# Transcriptional regulator, GntR family (CD630_13830) in Clostridioides difficile

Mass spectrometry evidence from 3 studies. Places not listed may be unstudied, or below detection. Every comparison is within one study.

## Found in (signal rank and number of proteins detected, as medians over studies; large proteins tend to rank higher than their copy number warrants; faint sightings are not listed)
cultured cells: no. 500 of 1600 (3 studies, 390 to 980)
cultured cells (Clostridioides difficile with Agathobacter rectalis): no. 690 of 1700 (1 study)

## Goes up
Clostridioides difficile 630 grown anaerobically in mGAM medium; co-culture with Agathobacter rectalis vs mono-culture: 1.7x (n=4)